**PRKAB2, 5'-AMP-activated protein kinase beta-2 non-catalytic subunit transcript variant 1 in Gallus gallus**

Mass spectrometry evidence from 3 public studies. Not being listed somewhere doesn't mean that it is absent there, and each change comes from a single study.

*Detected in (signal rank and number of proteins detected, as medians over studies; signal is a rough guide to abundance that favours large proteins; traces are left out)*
breast muscle: no. 730 of 1300 (1 study)
liver: no. 3200 of 5300 (1 study)
brain: no. 4000 of 6300 (1 study)